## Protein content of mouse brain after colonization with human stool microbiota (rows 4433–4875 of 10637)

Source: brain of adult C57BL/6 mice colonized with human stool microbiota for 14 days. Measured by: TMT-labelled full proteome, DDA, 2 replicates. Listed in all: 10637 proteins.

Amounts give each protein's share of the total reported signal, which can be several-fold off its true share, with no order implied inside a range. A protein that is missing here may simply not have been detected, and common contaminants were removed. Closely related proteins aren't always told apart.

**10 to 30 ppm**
2210010C04Rik (RIKEN cDNA 2210010C04 gene) [Q9CPN9]
Aars2 (Alanine--tRNA ligase, mitochondrial) [Q14CH7]
Abhd10 (Palmitoyl-protein thioesterase ABHD10, mitochondrial) [Q6PE15]
Acad12 (Acyl-Coenzyme A dehydrogenase family, member 12) [D3Z7X0]
Acot8 (Acyl-coenzyme A thioesterase 8) [P58137]
Adam17 (Disintegrin and metalloproteinase domain-containing protein 17) [Q9Z0F8]
Adck5 (Uncharacterized aarF domain-containing protein kinase 5) [Q80V03]
Afg3l1 (Mitochondrial inner membrane m-AAA protease component AFG3L1) [Q920A7]
Aida (Axin interactor, dorsalization-associated protein) [Q8C4Q6]
Akap6 (A kinase (PRKA) anchor protein 6) [E9Q9K8]
Alg11 (GDP-Man:Man(3)GlcNAc(2)-PP-Dol alpha-1,2-mannosyltransferase) [Q3TZM9]
Amfr (E3 ubiquitin-protein ligase AMFR) [Q9R049]
Ankrd13a (Ankyrin repeat domain-containing protein 13A) [Q80UP5]
Ankrd63 (Ankyrin repeat domain-containing protein 63) [A2ARS0]
Ano6 (Anoctamin-6) [Q6P9J9]
Anxa1 (Annexin A1) [P10107]
Ap3m1 (AP-3 complex subunit mu-1) [Q9JKC8]
Apoh (Beta-2-glycoprotein 1) [Q01339]
Armh3 (Armadillo-like helical domain-containing protein 3) [Q6PD19]
Arsa (Arylsulfatase A) [P50428]
Atg5 (Autophagy protein 5) [Q99J83]
Atp7a (Copper-transporting ATPase 1) [Q64430]
B2m (Beta-2-microglobulin) [P01887]
Bag2 (BAG family molecular chaperone regulator 2) [Q91YN9]
Bcas2 (Pre-mRNA-splicing factor SPF27) [Q9D287]
Bles03 (UPF0696 protein C11orf68 homolog) [Q8VD62]
Bnip1 (Vesicle transport protein SEC20) [Q6QD59]
Brap (BRCA1-associated protein) [Q99MP8]
Brd2 (Bromodomain-containing protein 2) [Q7JJ13]
Btaf1 (B-TFIID TATA-box-binding protein-associated factor 1) [E9QAE3]
C1qa (Complement C1q subcomponent subunit A) [P98086]
C2cd2 (C2 domain-containing protein 2) [E9Q3C1]
Capza1 (F-actin-capping protein subunit alpha-1) [P47753]
Carns1 (Carnosine synthase 1) [Q6ZPS2]
Casp8 (Caspase-8) [O89110]
Castor2 (Cytosolic arginine sensor for mTORC1 subunit 2) [Q8CAB8]
Cbln1 (Cerebellin-1) [Q9R171]
Cbx5 (Chromobox protein homolog 5) [Q61686]
Ccdc186 (Coiled-coil domain-containing protein 186) [Q8C9S4]
Ccdc85c (Coiled-coil domain-containing protein 85C) [E9Q6B2]
Cd151 (CD151 antigen) [O35566]
Cdadc1 (Cytidine and dCMP deaminase domain-containing protein 1) [Q8BMD5]
Cdc42ep1 (Cdc42 effector protein 1) [Q91W92]
Cdk12 (Cyclin-dependent kinase 12) [Q14AX6]
Cdr2l (Cerebellar degeneration-related protein 2-like) [A2A6T1]
Cela3b (Chymotrypsin-like elastase family member 3B) [Q9CQ52]
Cemip2 (Cell surface hyaluronidase) [Q5FWI3]
Cep97 (Centrosomal protein of 97 kDa) [Q9CZ62]
Cfi (Complement factor I) [Q61129]
Cgref1 (Cell growth regulator with EF hand domain protein 1) [Q8R1U2]
Chd8 (Chromodomain-helicase-DNA-binding protein 8) [Q09XV5]
Chmp1b2 (Charged multivesicular body protein 1B2) [Q9CQD4]
Clec4f (C-type lectin domain family 4 member F) [P70194]
Clns1a (Methylosome subunit pICln) [Q61189]
Clvs2 (Clavesin-2) [Q8BG92]
Cmah (Cytidine monophosphate-N-acetylneuraminic acid hydroxylase) [Q61419]
Cmip (C-Maf-inducing protein) [Q9D486]
Cnot2 (CCR4-NOT transcription complex subunit 2) [Q8C5L3]
Coa3 (Cytochrome c oxidase assembly factor 3 homolog, mitochondrial) [Q9D2R6]
Cog8 (Conserved oligomeric Golgi complex subunit 8) [Q9JJA2]
Commd8 (COMM domain-containing protein 8) [Q9CZG3]
Cops7b (COP9 signalosome complex subunit 7b) [Q8BV13]
Cops8 (COP9 signalosome complex subunit 8) [Q8VBV7]
Cox14 (Cytochrome c oxidase assembly protein COX14) [Q8BH51]
Cox7a2l (Cytochrome c oxidase subunit 7A2-like, mitochondrial) [Q61387]
Cpeb3 (Cytoplasmic polyadenylation element-binding protein 3) [Q7TN99]
Cpsf3 (Cleavage and polyadenylation specificity factor subunit 3) [Q9QXK7]
Crbn (Protein cereblon) [Q8C7D2]
Crebbp (Histone lysine acetyltransferase CREBBP) [P45481]
Crip1 (Cysteine-rich protein 1) [P63254]
Crnkl1 (Crooked neck-like protein 1) [P63154]
Crtac1 (Cartilage acidic protein 1) [Q8R555]
Csmd2 (CUB and Sushi multiple domains 2) [V9GX34]
Ctdp1 (RNA polymerase II subunit A C-terminal domain phosphatase) [Q7TSG2]
Ctsa (Lysosomal protective protein) [P16675]
Cttnbp2nl (CTTNBP2 N-terminal-like protein) [Q99LJ0]
Cuedc2 (CUE domain-containing protein 2) [Q9CXX9]
Cwc22 (Pre-mRNA-splicing factor CWC22 homolog) [Q8C5N3]
Cxadr (Coxsackievirus and adenovirus receptor homolog) [P97792]
Cyp2b10 (Cytochrome P450 2B10) [P12791]
Cyp2j9 (Cytochrome P450 CYP2J9) [Q924D1]
Cyp2s1 (Cytochrome P450 2S1) [Q9DBX6]
D8Ertd738e (Leydig cell tumor 10 kDa protein homolog) [Q8R1F0]
Dad1 (Dolichyl-diphosphooligosaccharide--protein glycosyltransferase subunit DAD1) [P61804]
Dcun1d1 (DCN1-like protein 1) [Q9QZ73]
Dcx (Neuronal migration protein doublecortin) [O88809]
Ddx18 (ATP-dependent RNA helicase DDX18) [Q8K363]
Ddx20 (Probable ATP-dependent RNA helicase DDX20) [Q9JJY4]
Ddx24 (ATP-dependent RNA helicase DDX24) [Q9ESV0]
Ddx27 (Probable ATP-dependent RNA helicase DDX27) [Q921N6]
Dennd4b (DENN domain-containing protein 4B) [Q3U1Y4]
Denr (Density-regulated protein) [Q9CQJ6]
Deptor (DEP domain-containing mTOR-interacting protein) [Q570Y9]
Dgke (Diacylglycerol kinase epsilon) [Q9R1C6]
Dhx16 (RNA helicase) [G3X8X0]
Dhx38 (RNA helicase) [Q80X98]
Dnajb5 (DnaJ homolog subfamily B member 5) [O89114]
Dnajc9 (DnaJ homolog subfamily C member 9) [Q91WN1]
Dr1 (Protein Dr1) [Q91WV0]
Drap1 (Dr1-associated corepressor) [Q9D6N5]
Dtnb (Dystrobrevin beta) [O70585]
Dus3l (tRNA-dihydrouridine(47) synthase [NAD(P)(+)]-like) [Q91XI1]
Ears2 (Nondiscriminating glutamyl-tRNA synthetase EARS2, mitochondrial) [Q9CXJ1]
Ece1 (Endothelin-converting enzyme 1) [Q4PZA2]
Echdc3 (Enoyl-CoA hydratase domain-containing protein 3, mitochondrial) [Q9D7J9]
Edc3 (Enhancer of mRNA-decapping protein 3) [Q8K2D3]
Egf (Pro-epidermal growth factor) [P01132]
Eif2b2 (Translation initiation factor eIF2B subunit beta) [Q99LD9]
Eif5a2 (Eukaryotic translation initiation factor 5A-2) [Q8BGY2]
Elfn1 (Protein ELFN1) [Q8C8T7]
Elovl2 (Very long chain fatty acid elongase 2) [Q9JLJ4]
Emc10 (ER membrane protein complex subunit 10) [Q3TAS6]
Eml3 (Echinoderm microtubule-associated protein-like 3) [Q8VC03]
Emsy (BRCA2-interacting transcriptional repressor EMSY) [Q8BMB0]
Enpp2 (Autotaxin) [Q9R1E6]
Ep400 (E1A-binding protein p400) [Q8CHI8]
Epb42 (Protein 4.2) [P49222]
Erbb4 (Receptor tyrosine-protein kinase erbB-4) [Q61527]
Erlin1 (Erlin-1) [Q91X78]
Etfrf1 (Electron transfer flavoprotein regulatory factor 1) [Q91V16]
Exd2 (Exonuclease 3'-5' domain-containing protein 2) [Q8VEG4]
Extl2 (Exostosin-like 2) [Q9ES89]
F13a1 (Coagulation factor XIII A chain) [Q8BH61]
F8a1 (40-kDa huntingtin-associated protein) [Q00558]
Fads1 (Acyl-CoA (8-3)-desaturase) [Q920L1]
Faim2 (Protein lifeguard 2) [Q8K097]
Fam114a1 (Protein Noxp20) [Q9D281]
Fam184a (Family with sequence similarity 184, member A) [E9PW83]
Fam210b (Protein FAM210B, mitochondrial) [Q9D8B6]
Fam219a (Protein FAM219A) [Q9D772]
Fbxo10 (F-box only protein 10) [Q7TQF2]
Fbxo21 (F-box only protein 21) [Q8VDH1]
Fbxw9 (F-box and WD-40 domain protein 9) [F8VPX2]
Fcsk (L-fucose kinase) [Q7TMC8]
Fermt3 (Fermitin family homolog 3) [Q8K1B8]
Flnc (Filamin-C) [Q8VHX6]
Fut8 (Alpha-(1,6)-fucosyltransferase) [Q9WTS2]
Gab1 (GRB2-associated-binding protein 1) [Q9QYY0]
Gabrb1 (Gamma-aminobutyric acid receptor subunit beta-1) [P50571]
Galnt2 (Polypeptide N-acetylgalactosaminyltransferase 2) [Q6PB93]
Gatad2a (Transcriptional repressor p66 alpha) [Q8CHY6]
Gatd1 (Glutamine amidotransferase-like class 1 domain-containing protein 1) [Q8BFQ8]
Gba2 (Non-lysosomal glucosylceramidase) [Q69ZF3]
Gbp9 (Guanylate-binding protein 9) [Q8BTS3]
Ghitm (Growth hormone-inducible transmembrane protein) [Q91VC9]
Gigyf1 (GRB10-interacting GYF protein 1) [Q99MR1]
Gimap4 (GTPase IMAP family member 4) [Q99JY3]
Glrx (Glutaredoxin-1) [Q9QUH0]
Gnai3 (Guanine nucleotide-binding protein G(i) subunit alpha-3) [Q9DC51]
Gng11 (Guanine nucleotide-binding protein G(I)/G(S)/G(O) subunit gamma-11) [P61953]
Golm2 (Protein GOLM2) [Q6P2L7]
Golph3 (Golgi phosphoprotein 3) [Q9CRA5]
Gosr1 (Golgi SNAP receptor complex member 1) [O88630]
Gpaa1 (GPI-anchor transamidase component GPAA1) [Q9WTK3]
Gpam (Glycerol-3-phosphate acyltransferase 1, mitochondrial) [Q61586]
Gpat4 (Glycerol-3-phosphate acyltransferase 4) [Q8K2C8]
Grid2ip (Delphilin) [Q0QWG9]
Grk3 (G protein-coupled receptor kinase 3) [Q3UYH7]
Gsdme (Gasdermin-E) [Q9Z2D3]
Gspt2 (Eukaryotic peptide chain release factor GTP-binding subunit ERF3B) [Q149F3]
Gstt2 (Glutathione S-transferase theta-2) [Q61133]
Gtf2f2 (General transcription factor IIF subunit 2) [Q8R0A0]
Gtf3c3 (General transcription factor IIIC, polypeptide 3) [Q3TMP1]
Hcls1 (Hematopoietic lineage cell-specific protein) [P49710]
Heph (Hephaestin) [Q9Z0Z4]
Hexa (Beta-hexosaminidase subunit alpha) [P29416]
Hexim1 (Protein HEXIM1) [Q8R409]
Hmbs (Porphobilinogen deaminase) [P22907]
Hmgn1 (Non-histone chromosomal protein HMG-14) [P18608]
Hspa13 (Heat shock 70 kDa protein 13) [Q8BM72]
Ido2 (Indoleamine 2,3-dioxygenase 2) [Q8R0V5]
Ift74 (Intraflagellar transport protein 74 homolog) [Q8BKE9]
Igfbp5 (Insulin-like growth factor-binding protein 5) [Q07079]
Igkc (Immunoglobulin kappa constant) [P01837]
Ipcef1 (Interactor protein for cytohesin exchange factors 1) [Q5DU31]
Irf2bp2 (Interferon regulatory factor 2-binding protein 2) [E9Q1P8]
Irf2bpl (Probable E3 ubiquitin-protein ligase IRF2BPL) [Q8K3X4]
Isoc2a (Isochorismatase domain-containing protein 2A) [P85094]
Itch (E3 ubiquitin-protein ligase Itchy) [Q8C863]
Itgb3 (Integrin beta-3) [O54890]
Iyd (Iodotyrosine deiodinase 1) [Q9DCX8]
Kank1 (KN motif and ankyrin repeat domains 1) [E9Q238]
Kcnb1 (Potassium voltage-gated channel subfamily B member 1) [Q03717]
Kcnj16 (Inward rectifier potassium channel 16) [Q9Z307]
Kdm1a (Lysine-specific histone demethylase 1A) [Q6ZQ88]
Kdm3b (Lysine-specific demethylase 3B) [Q6ZPY7]
Kdsr (3-ketodihydrosphingosine reductase) [Q6GV12]
Khdrbs2 (KH domain-containing, RNA-binding, signal transduction-associated protein 2) [Q9WU01]
Kiaa1671 (Uncharacterized protein KIAA1671) [Q8BRV5]
Krit1 (Krev interaction trapped protein 1) [Q6S5J6]
Ksr2 (Kinase suppressor of Ras 2) [Q3UVC0]
Lama3 (Laminin subunit alpha-3) [Q61789]
Lgals3bp (Galectin-3-binding protein) [Q07797]
Lgalsl (Galectin-related protein) [Q8VED9]
Lin7b (Protein lin-7 homolog B) [O88951]
Lpin2 (Phosphatidate phosphatase LPIN2) [Q99PI5]
Lrrc8b (Volume-regulated anion channel subunit LRRC8B) [Q5DU41]
Lrrc8d (Volume-regulated anion channel subunit LRRC8D) [Q8BGR2]
Lrrfip1 (Leucine-rich repeat flightless-interacting protein 1) [Q3UZ39]
Lsm8 (U6 snRNA-associated Sm-like protein LSm8) [Q6ZWM4]
Lyrm7 (Complex III assembly factor LYRM7) [Q9DA03]
Lysmd1 (LysM and putative peptidoglycan-binding domain-containing protein 1) [Q9D0E3]
Lysmd2 (LysM and putative peptidoglycan-binding domain-containing protein 2) [Q9D7V2]
Macrod1 (ADP-ribose glycohydrolase MACROD1) [Q922B1]
Maea (E3 ubiquitin-protein transferase MAEA) [Q4VC33]
Maged1 (Melanoma-associated antigen D1) [Q9QYH6]
Mal2 (Protein MAL2) [Q8BI08]
Mapk8 (Mitogen-activated protein kinase 8) [Q91Y86]
Mcee (Methylmalonyl-CoA epimerase, mitochondrial) [Q9D1I5]
Mctp1 (Multiple C2 and transmembrane domain-containing protein 1) [E9PV86]
Met (Hepatocyte growth factor receptor) [P16056]
Mib2 (E3 ubiquitin-protein ligase MIB2) [Q8R516]
Mmgt1 (ER membrane protein complex subunit 5) [Q8K273]
Mob1b (MOB kinase activator 1B) [Q8BPB0]
Mob2 (MOB kinase activator 2) [Q8VI63]
Mocos (Molybdenum cofactor sulfurase) [Q14CH1]
Morc2a (ATPase MORC2A) [Q69ZX6]
Mrpl15 (Large ribosomal subunit protein uL15m) [Q9CPR5]
Mrpl16 (Large ribosomal subunit protein uL16m) [Q99N93]
Mrpl17 (Large ribosomal subunit protein bL17m) [Q9D8P4]
Mrpl19 (Large ribosomal subunit protein bL19m) [Q9D338]
Mrpl39 (Large ribosomal subunit protein mL39) [Q9JKF7]
Mrpl41 (Large ribosomal subunit protein mL41) [Q9CQN7]
Mrpl43 (Large ribosomal subunit protein mL43) [Q99N89]
Mrpl53 (Large ribosomal subunit protein mL53) [Q9D1H8]
Mrps26 (Small ribosomal subunit protein mS26) [Q80ZS3]
Mrps28 (Small ribosomal subunit protein bS1m) [Q9CY16]
Mrps33 (Small ribosomal subunit protein mS33) [Q9D2R8]
Mrto4 (mRNA turnover protein 4 homolog) [Q9D0I8]
Msh6 (DNA mismatch repair protein Msh6) [P54276]
Mtm1 (Myotubularin) [Q9Z2C5]
Mtmr10 (Myotubularin-related protein 10) [Q7TPM9]
Mtmr3 (Phosphatidylinositol-3,5-bisphosphate 3-phosphatase MTMR3) [Q8K296]
Mtpap (Poly(A) RNA polymerase, mitochondrial) [Q9D0D3]
Myg1 (MYG1 exonuclease) [Q9JK81]
Myo19 (Unconventional myosin-XIX) [Q5SV80]
Myo7a (Unconventional myosin-VIIa) [P97479]
Myo9b (Unconventional myosin-IXb) [Q9QY06]
Nacc2 (Nucleus accumbens-associated protein 2) [Q9DCM7]
Nav2 (Neuron navigator 2) [E9Q842]
Ncbp2 (Nuclear cap-binding protein subunit 2) [Q9CQ49]
Nckap1l (Nck-associated protein 1-like) [Q8K1X4]
Ncoa1 (Nuclear receptor coactivator 1) [P70365]
Ncstn (Nicastrin) [P57716]
Ndufb3 (NADH dehydrogenase [ubiquinone] 1 beta subcomplex subunit 3) [Q9CQZ6]
Ndufb7 (NADH dehydrogenase [ubiquinone] 1 beta subcomplex subunit 7) [Q9CR61]
Nkrf (NF-kappa-B-repressing factor) [Q8BY02]
Nlgn4l (Neuroligin 4-like) [B0F2B4]
Nme7 (Nucleoside diphosphate kinase homolog 7) [Q9QXL8]
Nos1ap (Carboxyl-terminal PDZ ligand of neuronal nitric oxide synthase protein) [Q9D3A8]
Npc2 (NPC intracellular cholesterol transporter 2) [Q9Z0J0]
Nptx2 (Neuronal pentraxin-2) [O70340]
Nras (GTPase NRas) [P08556]
Nsmf (NMDA receptor synaptonuclear signaling and neuronal migration factor) [Q99NF2]
Nt5e (5'-nucleotidase) [Q61503]
Nup58 (Nucleoporin p58/p45) [Q8R332]
Olfm3 (Noelin-3) [P63056]
P4ha1 (Prolyl 4-hydroxylase subunit alpha-1) [Q60715]
Pafah2 (Platelet-activating factor acetylhydrolase 2, cytoplasmic) [Q8VDG7]
Pak5 (Serine/threonine-protein kinase PAK 5) [Q8C015]
Parp12 (Protein mono-ADP-ribosyltransferase PARP12) [Q8BZ20]
Parp14 (Protein mono-ADP-ribosyltransferase PARP14) [Q2EMV9]
Parp4 (Protein mono-ADP-ribosyltransferase PARP4) [E9PYK3]
Parp9 (Protein mono-ADP-ribosyltransferase PARP9) [Q8CAS9]
Paxbp1 (PAX3- and PAX7-binding protein 1) [P58501]
Pcid2 (PCI domain-containing protein 2) [Q8BFV2]
Pcif1 (mRNA (2'-O-methyladenosine-N(6)-)-methyltransferase) [P59114]
Pcsk2 (Neuroendocrine convertase 2) [P21661]
Pde1c (Dual specificity calcium/calmodulin-dependent 3',5'-cyclic nucleotide phosphodiesterase 1C) [Q64338]
Pelp1 (Proline-, glutamic acid- and leucine-rich protein 1) [Q9DBD5]
Pex5 (Peroxisomal targeting signal 1 receptor) [O09012]
Pgam2 (Phosphoglycerate mutase 2) [O70250]
Phactr2 (Phosphatase and actin regulator) [B1AVP0]
Phax (Phosphorylated adapter RNA export protein) [Q9JJT9]
Phf2 (Lysine-specific demethylase PHF2) [Q9WTU0]
Phip (PH-interacting protein) [Q8VDD9]
Pik3ca (Phosphatidylinositol 4,5-bisphosphate 3-kinase catalytic subunit alpha isoform) [P42337]
Pir (Pirin) [Q9D711]
Pisd (Phosphatidylserine decarboxylase proenzyme, mitochondrial) [Q8BSF4]
Plekho2 (Pleckstrin homology domain-containing family O member 2) [Q8K124]
Plxnc1 (Plexin-C1) [Q9QZC2]
Pold1 (DNA polymerase delta catalytic subunit) [P52431]
Polr3b (DNA-directed RNA polymerase III subunit RPC2) [P59470]
Polrmt (DNA-directed RNA polymerase, mitochondrial) [Q8BKF1]
Pomgnt1 (Protein O-linked-mannose beta-1,2-N-acetylglucosaminyltransferase 1) [Q91X88]
Ppih (Peptidyl-prolyl cis-trans isomerase H) [Q9D868]
Ppm1l (Protein phosphatase 1L) [Q8BHN0]
Ppp1r8 (Nuclear inhibitor of protein phosphatase 1) [Q8R3G1]
Ppp4r2 (Serine/threonine-protein phosphatase 4 regulatory subunit 2) [Q0VGB7]
Prcc (Papillary Renal Cell carcinoma (Translocation-associated)) [Q9EQC8]
Prdx4 (Peroxiredoxin-4) [O08807]
Prkab2 (5'-AMP-activated protein kinase subunit beta-2) [Q6PAM0]
Prkdc (DNA-dependent protein kinase catalytic subunit) [P97313]
Prom1 (Prominin-1) [O54990]
Prpf39 (Pre-mRNA-processing factor 39) [Q8K2Z2]
Psmg1 (Proteasome assembly chaperone 1) [Q9JK23]
Ptp4a2 (Protein tyrosine phosphatase type IVA 2) [O70274]
Ptpn3 (Tyrosine-protein phosphatase non-receptor type 3) [A2ALK8]
Ptpn4 (Tyrosine-protein phosphatase non-receptor type 4) [Q9WU22]
Ptpre (Receptor-type tyrosine-protein phosphatase epsilon) [P49446]
Ptprk (Receptor-type tyrosine-protein phosphatase kappa) [P35822]
Pxn (Paxillin) [Q8VI36]
Q3TQI7 (Splicing factor C9orf78 homolog)
Q8VE95 (UPF0598 protein C8orf82 homolog)
Qrich1 (Transcriptional regulator QRICH1) [Q3UA37]
Rab11fip3 (Rab11 family-interacting protein 3) [Q8CHD8]
Rab2b (Ras-related protein Rab-2B) [P59279]
Rabepk (Rab9 effector protein with kelch motifs) [Q8VCH5]
Ranbp9 (Ran-binding protein 9) [P69566]
Rasgef1a (RasGEF domain family, member 1A) [A0A0N4SVR5]
Rbm27 (RNA-binding protein 27) [Q5SFM8]
Rbm47 (RNA-binding protein 47) [Q91WT8]
Rbm8a (RNA-binding protein 8A) [Q9CWZ3]
Rbp4 (Retinol-binding protein 4) [Q00724]
Rbpj (Recombining binding protein suppressor of hairless) [P31266]
Rcsd1 (CapZ-interacting protein) [Q3UZA1]
Rela (Transcription factor p65) [Q04207]
Rem2 (GTP-binding protein REM 2) [Q8VEL9]
Rgs10 (Regulator of G-protein signaling 10) [Q9CQE5]
Rgs7bp (Regulator of G-protein signaling 7-binding protein) [Q8BQP9]
Rhot2 (Mitochondrial Rho GTPase 2) [Q8JZN7]
Rit2 (GTP-binding protein Rit2) [P70425]
Rlbp1 (Retinaldehyde-binding protein 1) [Q9Z275]
Rmnd1 (Required for meiotic nuclear division protein 1 homolog) [Q8CI78]
Rnf114 (E3 ubiquitin-protein ligase RNF114) [Q9ET26]
Rnf31 (E3 ubiquitin-protein ligase RNF31) [Q924T7]
Rnps1 (RNA-binding protein with serine-rich domain 1) [Q99M28]
Robo1 (Roundabout homolog 1) [O89026]
Rps27l (Small ribosomal subunit protein eS27-like) [Q6ZWY3]
Rps6ka4 (Ribosomal protein S6 kinase alpha-4) [Q9Z2B9]
Rps6kc1 (Ribosomal protein S6 kinase delta-1) [Q8BLK9]
Rtkn (Rhotekin) [Q8C6B2]
Saal1 (Protein SAAL1) [Q9D2C2]
Samd14 (Sterile alpha motif domain-containing protein 14) [Q8K070]
Sap130 (Histone deacetylase complex subunit SAP130) [Q8BIH0]
Sar1a (Small COPII coat GTPase SAR1A) [P36536]
Sat2 (Thialysine N-epsilon-acetyltransferase) [Q6P8J2]
Sbno1 (Protein strawberry notch homolog 1) [Q689Z5]
Scaf8 (SR-related and CTD-associated factor 8) [Q6DID3]
Scd1 (Acyl-CoA desaturase 1) [P13516]
Sdc3 (Syndecan-3) [Q64519]
Sdf2 (Stromal cell-derived factor 2) [Q9DCT5]
Sdf4 (45 kDa calcium-binding protein) [Q61112]
Sec61b (Protein transport protein Sec61 subunit beta) [Q9CQS8]
Sema4b (Semaphorin-4B) [Q62179]
Serping1 (Plasma protease C1 inhibitor) [P97290]
Sf3a2 (Splicing factor 3A subunit 2) [Q62203]
Sh2d5 (SH2 domain-containing protein 5) [Q8JZW5]
Sh3bp1 (SH3 domain-binding protein 1) [P55194]
Sh3pxd2b (SH3 and PX domain-containing protein 2B) [A2AAY5]
Shc3 (SHC-transforming protein 3) [Q61120]
Shpk (Sedoheptulokinase) [Q9D5J6]
Sirt3 (NAD-dependent protein deacetylase sirtuin-3) [Q8R104]
Slc15a2 (Solute carrier family 15 member 2) [Q9ES07]
Slc16a7 (Monocarboxylate transporter 2) [O70451]
Slc18a2 (Synaptic vesicular amine transporter) [Q8BRU6]
Slc25a36 (Solute carrier family 25 member 36) [Q922G0]
Slc6a6 (Sodium- and chloride-dependent taurine transporter) [O35316]
Slc7a10 (Asc-type amino acid transporter 1) [P63115]
Slc9a7 (Sodium/hydrogen exchanger 7) [Q8BLV3]
Slitrk5 (SLIT and NTRK-like protein 5) [Q810B7]
Smad4 (Mothers against decapentaplegic homolog 4) [P97471]
Smarcd1 (SWI/SNF-related matrix-associated actin-dependent regulator of chromatin subfamily D member 1) [Q61466]
Smndc1 (Survival of motor neuron-related-splicing factor 30) [Q8BGT7]
Snapin (SNARE-associated protein Snapin) [Q9Z266]
Snx13 (Sorting nexin-13) [Q6PHS6]
Snx16 (Sorting nexin-16) [Q8C080]
Snx18 (Sorting nexin-18) [Q91ZR2]
Snx25 (Sorting nexin-25) [Q3ZT31]
Snx7 (Sorting nexin-7) [Q9CY18]
Sowahb (Ankyrin repeat domain-containing protein SOWAHB) [Q8BZW2]
Spata2 (Spermatogenesis-associated protein 2) [Q8K004]
Spats2l (SPATS2-like protein) [Q91WJ7]
Spen (Msx2-interacting protein) [Q62504]
Spon1 (Spondin-1) [Q8VCC9]
Sptlc2 (Serine palmitoyltransferase 2) [P97363]
Sra1 (Steroid receptor RNA activator 1) [Q80VJ2]
Srpk1 (SRSF protein kinase 1) [O70551]
Ssr1 (Translocon-associated protein subunit alpha) [Q9CY50]
Ssr2 (Translocon-associated protein subunit beta) [Q9CPW5]
Stam2 (Signal transducing adapter molecule 2) [O88811]
Stat6 (Signal transducer and transcription activator 6) [P52633]
Stim2 (Stromal interaction molecule 2) [P83093]
Stx6 (Syntaxin-6) [Q9JKK1]
Surf1 (Surfeit locus protein 1) [P09925]
Svop (Synaptic vesicle 2-related protein) [Q8BFT9]
Tapt1 (Transmembrane anterior posterior transformation protein 1) [Q4VBD2]
Tat (Tyrosine aminotransferase) [Q8QZR1]
Tbc1d1 (TBC1 domain family member 1) [Q60949]
Tbc1d22b (TBC1 domain family, member 22B) [Q80VE5]
Tbc1d8b (TBC1 domain family member 8B) [A3KGB4]
Tbr1 (T-box brain protein 1) [Q64336]
Tcp11l1 (T-complex protein 11-like protein 1) [Q8BTG3]
Tecpr2 (Tectonin beta-propeller repeat-containing 2) [Q3UH45]
Terf2ip (Telomeric repeat-binding factor 2-interacting protein 1) [Q91VL8]
Tes (Testin) [P47226]
Thoc1 (THO complex subunit 1) [Q8R3N6]
Thtpa (Thiamine-triphosphatase) [Q8JZL3]
Tiam2 (Rho guanine nucleotide exchange factor TIAM2) [Q6ZPF3]
Tigar (Fructose-2,6-bisphosphatase TIGAR) [Q8BZA9]
Timm13 (Mitochondrial import inner membrane translocase subunit Tim13) [P62075]
Timm29 (Mitochondrial import inner membrane translocase subunit Tim29) [Q8BGX2]
Timm8b (Mitochondrial import inner membrane translocase subunit Tim8 B) [P62077]
Tmem106b (Transmembrane protein 106B) [Q80X71]
Tmem163 (Transmembrane protein 163) [Q8C996]
Tmem245 (Transmembrane protein 245) [B1AZA5]
Tmem43 (Transmembrane protein 43) [Q9DBS1]
Tpm2 (Tropomyosin beta chain) [P58774]
Trim56 (E3 ubiquitin-protein ligase TRIM56) [Q80VI1]
Trip10 (Cdc42-interacting protein 4) [Q8CJ53]
Trip4 (Activating signal cointegrator 1) [Q9QXN3]
Trmt5 (tRNA (guanine(37)-N(1))-methyltransferase) [Q9D0C4]
Trp53i11 (Tumor protein p53-inducible protein 11) [Q4QQM4]
Ttc21b (Tetratricopeptide repeat protein 21B) [Q0HA38]
Ttc27 (Tetratricopeptide repeat protein 27) [Q8CD92]
Ttc3 (E3 ubiquitin-protein ligase TTC3) [O88196]
Ttc33 (Tetratricopeptide repeat protein 33) [Q9D6K7]
Ttc9 (Tetratricopeptide repeat protein 9A) [Q3V038]
Tulp3 (Tubby-related protein 3) [O88413]
Tusc3 (Dolichyl-diphosphooligosaccharide--protein glycosyltransferase subunit TUSC3) [Q8BTV1]
Txnrd3 (Thioredoxin reductase 3) [Q99MD6]
Ubap2 (Ubiquitin-associated protein 2) [Q91VX2]
Ufm1 (Ubiquitin-fold modifier 1) [P61961]
Uprt (Uracil phosphoribosyltransferase homolog) [B1AVZ0]
Uqcc1 (Ubiquinol-cytochrome c reductase complex assembly factor 1) [Q9CWU6]
Usp16 (Ubiquitin carboxyl-terminal hydrolase 16) [Q99LG0]
Usp34 (Ubiquitin carboxyl-terminal hydrolase 34) [Q6ZQ93]
Usp54 (Ubiquitin carboxyl-terminal hydrolase 54) [Q8BL06]
Usp6nl (USP6 N-terminal-like protein) [Q80XC3]
Vps37a (Vacuolar protein sorting-associated protein 37A) [Q8CHS8]
Wdr18 (WD repeat-containing protein 18) [Q4VBE8]
Wdr35 (WD repeat-containing protein 35) [Q8BND3]
Wls (Protein wntless homolog) [Q6DID7]
Wwc1 (Protein KIBRA) [Q5SXA9]
Xpo6 (Exportin-6) [Q924Z6]
Xrcc5 (X-ray repair cross-complementing protein 5) [P27641]
Ythdf1 (YTH domain-containing family protein 1) [P59326]
Yy1 (Transcriptional repressor protein YY1) [Q00899]
Zfand2b (AN1-type zinc finger protein 2B) [Q91X58]
Zfyve26 (Zinc finger FYVE domain-containing protein 26) [Q5DU37]
Znf318 (Zinc finger protein 318) [Q99PP2]
Znf598 (E3 ubiquitin-protein ligase ZNF598) [Q80YR4]
Zw10 (Centromere/kinetochore protein zw10 homolog) [O54692]